# CD5L (Apoptosis inhibitor of macrophage), Canis lupus

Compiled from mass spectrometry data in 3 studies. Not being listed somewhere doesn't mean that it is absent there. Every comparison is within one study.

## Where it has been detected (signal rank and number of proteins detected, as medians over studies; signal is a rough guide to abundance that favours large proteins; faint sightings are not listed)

blood plasma: no. 40 of 220 (1 study)
cerebrospinal fluid: no. 190 of 1000 (1 study)

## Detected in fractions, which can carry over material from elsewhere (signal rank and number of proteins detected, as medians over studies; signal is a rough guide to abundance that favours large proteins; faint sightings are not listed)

blood serum, depleted of abundant proteins: no. 18 of 370 (1 study)
cerebrospinal fluid, SEC fraction 4: no. 57 of 1100 (1 study)
cerebrospinal fluid, SEC fraction 5: no. 80 of 1200 (1 study)
cerebrospinal fluid, extracellular vesicles: no. 140 of 1300 (1 study)
cerebrospinal fluid, depleted of abundant proteins: no. 170 of 1100 (1 study)

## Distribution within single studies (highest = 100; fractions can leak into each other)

fractions of cerebrospinal fluid: SEC fraction 4 100, SEC fraction 5 30, extracellular vesicles 27, depleted of abundant proteins 19, down to whole 16

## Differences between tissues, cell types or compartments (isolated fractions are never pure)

SEC fraction 3 (EV-enriched) vs intact CSF, in pooled cerebrospinal fluid from dogs: 1.8-fold higher (n=3)
SEC fraction 3 vs SEC fraction 4, in pooled cerebrospinal fluid from dogs: 5.3-fold lower (n=3)